== sarR HTH-type transcriptional regulator SarR, Staphylococcus aureus ==

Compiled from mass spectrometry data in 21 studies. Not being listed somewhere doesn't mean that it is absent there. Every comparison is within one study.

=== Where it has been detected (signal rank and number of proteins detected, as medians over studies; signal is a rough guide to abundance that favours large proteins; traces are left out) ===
* cultured cells; rank 250 of 1400 (19 studies, middle half 140 to 370)

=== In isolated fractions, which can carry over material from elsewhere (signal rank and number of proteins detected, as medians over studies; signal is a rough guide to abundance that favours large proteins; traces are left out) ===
* cultured cells, culture medium; rank 260 of 1400 (1 study)

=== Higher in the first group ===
* ciprofloxacin-sensitive Staphylococcus aureus (strain NCTC 8325 background) | A549 cell infection environment vs TSB medium | 2.5× (n=3)
* Staphylococcus aureus USA300 JE2 strains grown in Mueller-Hinton broth | monensin-resistant mutant 2 vs susceptible parent strain | 2.4× (n=2)
* Staphylococcus aureus USA300 JE2 strains grown in Mueller-Hinton broth | monensin-resistant mutant 3 vs susceptible parent strain | 1.9× (n=2)
* Staphylococcus aureus USA300 JE2 strains grown in Mueller-Hinton broth | monensin-resistant mutant 4 vs susceptible parent strain | 3× (n=2)
* Staphylococcus aureus USA300 LAC wild-type cells grown in TSB | 500 µM 2,2-dipyridyl (6 h) vs untreated | 2.3× (n=3)
* secreted proteins from Staphylococcus aureus USA300 LAC cultures grown in TSB | 16 h vs 3 h of growth | 3.3× (n=4)
* Staphylococcus aureus JE2 (MRSA) cultures grown on agar | growth in milk vs growth on BHI | 1.7× (n=5)

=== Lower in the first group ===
* Staphylococcus aureus strain BPH2819 cultured cells | pooled human serum (2 h) vs RPMI 1640 medium (2 h) | 1.8× (n=6)
* S. aureus Newman cultured in TSB | crizotinib (0.5x MIC, 2 h) vs untreated | 3.1× (n=3)
* ciprofloxacin-resistant Staphylococcus aureus (strain NCTC 8325 background) vs ciprofloxacin-sensitive Staphylococcus aureus (strain NCTC 8325 background) | ciprofloxacin-resistant vs ciprofloxacin-sensitive strain, both in TSB medium | 1.8× (n=3)
* Staphylococcus aureus USA300 JE2 cultures in BHI broth | cefazolin (16 µg/mL) vs untreated | 1.7× (n=3)